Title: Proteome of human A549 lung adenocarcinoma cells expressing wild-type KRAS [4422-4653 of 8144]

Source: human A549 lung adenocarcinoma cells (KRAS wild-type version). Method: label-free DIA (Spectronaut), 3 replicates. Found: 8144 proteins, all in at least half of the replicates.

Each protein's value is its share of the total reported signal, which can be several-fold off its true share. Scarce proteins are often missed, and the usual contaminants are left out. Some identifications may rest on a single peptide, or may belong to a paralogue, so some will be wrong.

TAF9 (Transcription initiation factor TFIID subunit 9) [Q16594] [20 ppm]
RNF114 (E3 ubiquitin-protein ligase RNF114) [Q9Y508] [20 ppm]
MED30 (Mediator of RNA polymerase II transcription subunit 30) [Q96HR3] [20 ppm]
COPRS (Coordinator of PRMT5 and differentiation stimulator) [Q9NQ92] [20 ppm]
HPS5 (BLOC-2 complex member HPS5) [Q9UPZ3] [20 ppm]
PIK3C2A (Phosphatidylinositol 4-phosphate 3-kinase C2 domain-containing subunit alpha) [O00443] [20 ppm]
RHOF (Rho-related GTP-binding protein RhoF) [Q9HBH0] [20 ppm]
TBC1D10A (TBC1 domain family member 10A) [Q9BXI6] [20 ppm]
ZNF281 (Zinc finger protein 281) [Q9Y2X9] [20 ppm]
SLBP (Histone RNA hairpin-binding protein) [Q14493] [20 ppm]
NEU1 (Sialidase-1) [Q99519] [20 ppm]
NDUFA6 (NADH dehydrogenase [ubiquinone] 1 alpha subcomplex subunit 6) [P56556] [20 ppm]
SLC46A1 (Proton-coupled folate transporter) [Q96NT5] [20 ppm]
TACC3 (Transforming acidic coiled-coil-containing protein 3) [Q9Y6A5] [20 ppm]
NUDT16 (U8 snoRNA-decapping enzyme) [Q96DE0] [20 ppm]
EML3 (Echinoderm microtubule-associated protein-like 3) [Q32P44] [20 ppm]
MTMR1 (Phosphatidylinositol-3-phosphate phosphatase MTMR1) [Q13613] [20 ppm]
FIGNL1 (Fidgetin-like protein 1) [Q6PIW4] [20 ppm]
C19orf12 (Protein C19orf12) [Q9NSK7] [20 ppm]
CCNDBP1 (Cyclin-D1-binding protein 1) [O95273] [20 ppm]
PDP1 ([Pyruvate dehydrogenase [acetyl-transferring]]-phosphatase 1, mitochondrial) [Q9P0J1] [20 ppm]
TOR1B (Torsin-1B) [O14657] [20 ppm]
CDKN2AIP (CDKN2A-interacting protein) [Q9NXV6] [20 ppm]
TIMM21 (Mitochondrial import inner membrane translocase subunit Tim21) [Q9BVV7] [20 ppm]
QPCTL (Glutaminyl-peptide cyclotransferase-like protein) [Q9NXS2] [20 ppm]
AGAP3 (Arf-GAP with GTPase, ANK repeat and PH domain-containing protein 3) [Q96P47] [20 ppm]
MCM3AP (Germinal-center associated nuclear protein) [O60318] [20 ppm]
H1-3 (Histone H1.3) [P16402] [20 ppm]
VAV2 (Guanine nucleotide exchange factor VAV2) [P52735] [20 ppm]
NSMAF (Protein FAN) [Q92636] [20 ppm]
POLR3C (DNA-directed RNA polymerase III subunit RPC3) [Q9BUI4] [20 ppm]
RPRD2 (Regulation of nuclear pre-mRNA domain-containing protein 2) [Q5VT52] [20 ppm]
HEATR5A (HEAT repeat-containing protein 5A) [Q86XA9] [20 ppm]
VPS50 (Syndetin) [Q96JG6] [20 ppm]
DCTN5 (Dynactin subunit 5) [Q9BTE1] [20 ppm]
CNPY4 (Protein canopy homolog 4) [Q8N129] [20 ppm]
SPATA20 (Spermatogenesis-associated protein 20) [Q8TB22] [19 ppm]
PKP4 (Plakophilin-4) [Q99569] [19 ppm]
TOP3A (DNA topoisomerase 3-alpha) [Q13472] [19 ppm]
GIT2 (ARF GTPase-activating protein GIT2) [Q14161] [19 ppm]
ANAPC5 (Anaphase-promoting complex subunit 5) [Q9UJX4] [19 ppm]
CTSL (Procathepsin L) [P07711] [19 ppm]
CHM (Rab proteins geranylgeranyltransferase component A 1) [P24386] [19 ppm]
ATP2B4 (Plasma membrane calcium-transporting ATPase 4) [P23634] [19 ppm]
PON3 (Serum paraoxonase/lactonase 3) [Q15166] [19 ppm]
RPUSD2 (Pseudouridylate synthase RPUSD2) [Q8IZ73] [19 ppm]
PDE1C (Dual specificity calcium/calmodulin-dependent 3',5'-cyclic nucleotide phosphodiesterase 1C) [Q14123] [19 ppm]
VPS41 (Vacuolar protein sorting-associated protein 41 homolog) [P49754] [19 ppm]
PMS2 (Mismatch repair endonuclease PMS2) [P54278] [19 ppm]
SPIN1 (Spindlin-1) [Q9Y657] [19 ppm]
SLC35A2 (UDP-galactose translocator) [P78381] [19 ppm]
EP400 (E1A-binding protein p400) [Q96L91] [19 ppm]
SFSWAP (Splicing factor, suppressor of white-apricot homolog) [Q12872] [19 ppm]
COL18A1 (Collagen alpha-1(XVIII) chain) [P39060] [19 ppm]
SAMD4B (Protein Smaug homolog 2) [Q5PRF9] [19 ppm]
TBC1D24 (TBC1 domain family member 24) [Q9ULP9] [19 ppm]
NEDD1 (Protein NEDD1) [Q8NHV4] [19 ppm]
EPN2 (Epsin-2) [O95208] [19 ppm]
USP40 (Ubiquitin carboxyl-terminal hydrolase 40) [Q9NVE5] [19 ppm]
BORCS5 (BLOC-1-related complex subunit 5) [Q969J3] [19 ppm]
TMOD2 (Tropomodulin-2) [Q9NZR1] [19 ppm]
SACS (Sacsin) [Q9NZJ4] [19 ppm]
RILPL1 (RILP-like protein 1) [Q5EBL4] [19 ppm]
SYNRG (Synergin gamma) [Q9UMZ2] [19 ppm]
TRIP6 (Thyroid receptor-interacting protein 6) [Q15654] [19 ppm]
NFATC2IP (NFATC2-interacting protein) [Q8NCF5] [19 ppm]
PRKCQ (Protein kinase C theta type) [Q04759] [19 ppm]
EDN3 (Endothelin-3) [P14138] [19 ppm]
HAUS7 (HAUS augmin-like complex subunit 7) [Q99871] [19 ppm]
CTTNBP2NL (CTTNBP2 N-terminal-like protein) [Q9P2B4] [19 ppm]
ALAD (Delta-aminolevulinic acid dehydratase) [P13716] [19 ppm]
YEATS4 (YEATS domain-containing protein 4) [O95619] [19 ppm]
PLD2 (Phospholipase D2) [O14939] [19 ppm]
TNFAIP2 (Tumor necrosis factor alpha-induced protein 2) [Q03169] [19 ppm]
RBM3 (RNA-binding protein 3) [P98179] [19 ppm]
UHRF1 (E3 ubiquitin-protein ligase UHRF1) [Q96T88] [19 ppm]
SLFN5 (Schlafen family member 5) [Q08AF3] [19 ppm]
PSIP1 (PC4 and SFRS1-interacting protein) [O75475] [19 ppm]
RANBP6 (Ran-binding protein 6) [O60518] [19 ppm]
TANC2 (Protein TANC2) [Q9HCD6] [19 ppm]
OTUD4 (OTU domain-containing protein 4) [Q01804] [19 ppm]
RBKS (Ribokinase) [Q9H477] [19 ppm]
FBH1 (F-box DNA helicase 1) [Q8NFZ0] [19 ppm]
TMEM168 (Transmembrane protein 168) [Q9H0V1] [19 ppm]
NSL1 (Kinetochore-associated protein NSL1 homolog) [Q96IY1] [19 ppm]
TCF25 (Ribosome quality control complex subunit TCF25) [Q9BQ70] [19 ppm]
CD58 (Lymphocyte function-associated antigen 3) [P19256] [19 ppm]
FCF1 (rRNA-processing protein FCF1 homolog) [Q9Y324] [19 ppm]
UBAC1 (Ubiquitin-associated domain-containing protein 1) [Q9BSL1] [19 ppm]
SH3KBP1 (SH3 domain-containing kinase-binding protein 1) [Q96B97] [19 ppm]
BPHL (Serine hydrolase BPHL) [Q86WA6] [19 ppm]
RPAIN (RPA-interacting protein) [Q86UA6] [19 ppm]
MIOS (GATOR2 complex protein MIOS) [Q9NXC5] [19 ppm]
STXBP5 (Syntaxin-binding protein 5) [Q5T5C0] [19 ppm]
TXNDC15 (Thioredoxin domain-containing protein 15) [Q96J42] [19 ppm]
TSPAN4 (Tetraspanin-4) [O14817] [19 ppm]
HSP90AB2P (Putative heat shock protein HSP 90-beta 2) [Q58FF8] [19 ppm]
TGFBR1 (TGF-beta receptor type-1) [P36897] [19 ppm]
GATAD2A (Transcriptional repressor p66-alpha) [Q86YP4] [19 ppm]
STK25 (Serine/threonine-protein kinase 25) [O00506] [19 ppm]
FN3K (Fructosamine-3-kinase) [Q9H479] [19 ppm]
YIPF1 (Protein YIPF1) [Q9Y548] [19 ppm]
ALG3 (Dol-P-Man:Man(5)GlcNAc(2)-PP-Dol alpha-1,3-mannosyltransferase) [Q92685] [19 ppm]
EREG (Proepiregulin) [O14944] [19 ppm]
MAGED1 (Melanoma-associated antigen D1) [Q9Y5V3] [19 ppm]
POLG2 (DNA polymerase subunit gamma-2) [Q9UHN1] [19 ppm]
KIAA2013 (Uncharacterized protein KIAA2013) [Q8IYS2] [19 ppm]
TMEM51 (Transmembrane protein 51) [Q9NW97] [19 ppm]
TCIRG1 (V-type proton ATPase 116 kDa subunit a 3) [Q13488] [19 ppm]
TSPYL1 (Testis-specific Y-encoded-like protein 1) [Q9H0U9] [19 ppm]
WIPI2 (WD repeat domain phosphoinositide-interacting protein 2) [Q9Y4P8] [19 ppm]
FBXL20 (F-box/LRR-repeat protein 20) [Q96IG2] [19 ppm]
B4GAT1 (Beta-1,4-glucuronyltransferase 1) [O43505] [19 ppm]
IRF2BPL (Probable E3 ubiquitin-protein ligase IRF2BPL) [Q9H1B7] [19 ppm]
ITPR2 (Inositol 1,4,5-trisphosphate-gated calcium channel ITPR2) [Q14571] [19 ppm]
MRTFB (Myocardin-related transcription factor B) [Q9ULH7] [19 ppm]
IGFBP4 (Insulin-like growth factor-binding protein 4) [P22692] [19 ppm]
RANBP10 (Ran-binding protein 10) [Q6VN20] [19 ppm]
RNASEH2C (Ribonuclease H2 subunit C) [Q8TDP1] [19 ppm]
ITPRIP (Inositol 1,4,5-trisphosphate receptor-interacting protein) [Q8IWB1] [19 ppm]
FGD4 (FYVE, RhoGEF and PH domain-containing protein 4) [Q96M96] [19 ppm]
B4GALT7 (Beta-1,4-galactosyltransferase 7) [Q9UBV7] [19 ppm]
ACAD10 (Acyl-CoA dehydrogenase family member 10) [Q6JQN1] [19 ppm]
RALGPS2 (Ras-specific guanine nucleotide-releasing factor RalGPS2) [Q86X27] [19 ppm]
RPS6KA4 (Ribosomal protein S6 kinase alpha-4) [O75676] [19 ppm]
PNKD (Probable thioesterase PNKD) [Q8N490] [19 ppm]
MKRN2 (E3 ubiquitin-protein ligase makorin-2) [Q9H000] [19 ppm]
DNAAF10 (Dynein axonemal assembly factor 10) [Q96MX6] [19 ppm]
GALNS (N-acetylgalactosamine-6-sulfatase) [P34059] [19 ppm]
MAP2K6 (Dual specificity mitogen-activated protein kinase kinase 6) [P52564] [19 ppm]
RBMS1 (RNA-binding motif, single-stranded-interacting protein 1) [P29558] [19 ppm]
DPAGT1 (UDP-N-acetylglucosamine--dolichyl-phosphate N-acetylglucosaminephosphotransferase) [Q9H3H5] [19 ppm]
PIEZO1 (Piezo-type mechanosensitive ion channel component 1) [Q92508] [19 ppm]
IFT140 (Intraflagellar transport protein 140 homolog) [Q96RY7] [19 ppm]
MANBA (Beta-mannosidase) [O00462] [19 ppm]
YY1 (Transcriptional repressor protein YY1) [P25490] [19 ppm]
WDR45B (WD repeat domain phosphoinositide-interacting protein 3) [Q5MNZ6] [19 ppm]
PPP3R1 (Calcineurin subunit B type 1) [P63098] [19 ppm]
GOLM1 (Golgi membrane protein 1) [Q8NBJ4] [19 ppm]
PALD1 (Paladin) [Q9ULE6] [19 ppm]
PAIP2 (Polyadenylate-binding protein-interacting protein 2) [Q9BPZ3] [19 ppm]
FLVCR1 (Choline/ethanolamine transporter FLVCR1) [Q9Y5Y0] [19 ppm]
MAP3K7 (Mitogen-activated protein kinase kinase kinase 7) [O43318] [19 ppm]
GALNT4 (Polypeptide N-acetylgalactosaminyltransferase 4) [Q8N4A0] [19 ppm]
CCDC127 (Coiled-coil domain-containing protein 127) [Q96BQ5] [19 ppm]
WTAP (Pre-mRNA-splicing regulator WTAP) [Q15007] [19 ppm]
TRIM26 (Tripartite motif-containing protein 26) [Q12899] [19 ppm]
ABL2 (Tyrosine-protein kinase ABL2) [P42684] [19 ppm]
ZC3H13 (Zinc finger CCCH domain-containing protein 13) [Q5T200] [19 ppm]
FAM136A (Protein FAM136A) [Q96C01] [19 ppm]
MGAT1 (Alpha-1,3-mannosyl-glycoprotein 2-beta-N-acetylglucosaminyltransferase) [P26572] [19 ppm]
MTERF4 (Transcription termination factor 4, mitochondrial) [Q7Z6M4] [19 ppm]
KNOP1 (Lysine-rich nucleolar protein 1) [Q1ED39] [19 ppm]
PCMTD1 (Protein-L-isoaspartate O-methyltransferase domain-containing protein 1) [Q96MG8] [19 ppm]
LSM1 (U6 snRNA-associated Sm-like protein LSm1) [O15116] [19 ppm]
MAK16 (Protein MAK16 homolog) [Q9BXY0] [19 ppm]
CCDC25 (Coiled-coil domain-containing protein 25) [Q86WR0] [19 ppm]
SIRPA (Tyrosine-protein phosphatase non-receptor type substrate 1) [P78324] [18 ppm]
AMDHD2 (N-acetylglucosamine-6-phosphate deacetylase) [Q9Y303] [18 ppm]
URGCP (Up-regulator of cell proliferation) [Q8TCY9] [18 ppm]
TRIM44 (Tripartite motif-containing protein 44) [Q96DX7] [18 ppm]
OS9 (Protein OS-9) [Q13438] [18 ppm]
TMEM115 (Transmembrane protein 115) [Q12893] [18 ppm]
NSMCE4A (Non-structural maintenance of chromosomes element 4 homolog A) [Q9NXX6] [18 ppm]
RAB3B (Ras-related protein Rab-3B) [P20337] [18 ppm]
AFG1L (AFG1-like ATPase) [Q8WV93] [18 ppm]
PRRC2B (Protein PRRC2B) [Q5JSZ5] [18 ppm]
NME6 (Nucleoside diphosphate kinase 6) [O75414] [18 ppm]
LXN (Latexin) [Q9BS40] [18 ppm]
FLCN (Folliculin) [Q8NFG4] [18 ppm]
SMARCA2 (SWI/SNF-related matrix-associated actin-dependent regulator of chromatin subfamily A member 2) [P51531] [18 ppm]
MBD2 (Methyl-CpG-binding domain protein 2) [Q9UBB5] [18 ppm]
DNAJB6 (DnaJ homolog subfamily B member 6) [O75190] [18 ppm]
PPP1R18 (Phostensin) [Q6NYC8] [18 ppm]
ZNF451 (E3 SUMO-protein ligase ZNF451) [Q9Y4E5] [18 ppm]
CMSS1 (Protein CMSS1) [Q9BQ75] [18 ppm]
CAMLG (Guided entry of tail-anchored proteins factor CAMLG) [P49069] [18 ppm]
MTMR14 (Phosphatidylinositol-3,5-bisphosphate 3-phosphatase MTMR14) [Q8NCE2] [18 ppm]
NOPCHAP1 (NOP protein chaperone 1) [Q8N5I9] [18 ppm]
TOPORS (E3 ubiquitin-protein ligase Topors) [Q9NS56] [18 ppm]
RICTOR (Rapamycin-insensitive companion of mTOR) [Q6R327] [18 ppm]
DTNBP1 (Dysbindin) [Q96EV8] [18 ppm]
HS2ST1 (Heparan sulfate 2-O-sulfotransferase 1) [Q7LGA3] [18 ppm]
FAM83D (Protein FAM83D) [Q9H4H8] [18 ppm]
ABT1 (Activator of basal transcription 1) [Q9ULW3] [18 ppm]
SLC12A9 (Solute carrier family 12 member 9) [Q9BXP2] [18 ppm]
FAM234A (Protein FAM234A) [Q9H0X4] [18 ppm]
BST1 (ADP-ribosyl cyclase/cyclic ADP-ribose hydrolase 2) [Q10588] [18 ppm]
NFIA (Nuclear factor 1 A-type) [Q12857] [18 ppm]
ADGRG6 (Adhesion G-protein coupled receptor G6) [Q86SQ4] [18 ppm]
BECN1 (Beclin-1) [Q14457] [18 ppm]
MAPKAP1 (Target of rapamycin complex 2 subunit MAPKAP1) [Q9BPZ7] [18 ppm]
KATNAL1 (Katanin p60 ATPase-containing subunit A-like 1) [Q9BW62] [18 ppm]
SFT2D3 (Vesicle transport protein SFT2C) [Q587I9] [18 ppm]
TMEM263 (Transmembrane protein 263) [Q8WUH6] [18 ppm]
ZDHHC5 (Palmitoyltransferase ZDHHC5) [Q9C0B5] [18 ppm]
RXRB (Retinoic acid receptor RXR-beta) [P28702] [18 ppm]
EPN3 (Epsin-3) [Q9H201] [18 ppm]
BORCS6 (BLOC-1-related complex subunit 6) [Q96GS4] [18 ppm]
FLNC (Filamin-C) [Q14315] [18 ppm]
NOM1 (Nucleolar MIF4G domain-containing protein 1) [Q5C9Z4] [18 ppm]
PPAN (Suppressor of SWI4 1 homolog) [Q9NQ55] [18 ppm]
WWC3 (Protein WWC3) [Q9ULE0] [18 ppm]
TSPAN3 (Tetraspanin-3) [O60637] [18 ppm]
IFT74 (Intraflagellar transport protein 74 homolog) [Q96LB3] [18 ppm]
KIRREL1 (Kin of IRRE-like protein 1) [Q96J84] [18 ppm]
DDX31 (ATP-dependent DNA helicase DDX31) [Q9H8H2] [18 ppm]
RAB3D (Ras-related protein Rab-3D) [O95716] [18 ppm]
TVP23B (Golgi apparatus membrane protein TVP23 homolog B) [Q9NYZ1] [18 ppm]
NCS1 (Neuronal calcium sensor 1) [P62166] [18 ppm]
ETFDH (Electron transfer flavoprotein-ubiquinone oxidoreductase, mitochondrial) [Q16134] [18 ppm]
LSM7 (U6 snRNA-associated Sm-like protein LSm7) [Q9UK45] [18 ppm]
MRPL27 (Large ribosomal subunit protein bL27m) [Q9P0M9] [18 ppm]
PNMA1 (Paraneoplastic antigen Ma1) [Q8ND90] [18 ppm]
KLHL9 (Kelch-like protein 9) [Q9P2J3] [18 ppm]
MRPS10 (Small ribosomal subunit protein uS10m) [P82664] [18 ppm]
CTCF (Transcriptional repressor CTCF) [P49711] [18 ppm]
BAP18 [18 ppm]
PITHD1 (PITH domain-containing protein 1) [Q9GZP4] [18 ppm]
RHBDD2 (Rhomboid domain-containing protein 2) [Q6NTF9] [18 ppm]
AP4B1 (AP-4 complex subunit beta-1) [Q9Y6B7] [18 ppm]
METTL17 (Ribosome assembly protein METTL17, mitochondrial) [Q9H7H0] [18 ppm]
SCLY (Selenocysteine lyase) [Q96I15] [18 ppm]
KLHL42 (Kelch-like protein 42) [Q9P2K6] [18 ppm]
LGALS3 (Galectin-3) [P17931] [18 ppm]
SOCS6 (Suppressor of cytokine signaling 6) [O14544] [18 ppm]
ASAP2 (Arf-GAP with SH3 domain, ANK repeat and PH domain-containing protein 2) [O43150] [18 ppm]
USP28 (Ubiquitin carboxyl-terminal hydrolase 28) [Q96RU2] [18 ppm]
NAA40 (N-alpha-acetyltransferase 40) [Q86UY6] [18 ppm]
RBM22 (Pre-mRNA-splicing factor RBM22) [Q9NW64] [18 ppm]
TDRD7 (Tudor domain-containing protein 7) [Q8NHU6] [18 ppm]
THNSL1 (Threonine synthase-like 1) [Q8IYQ7] [18 ppm]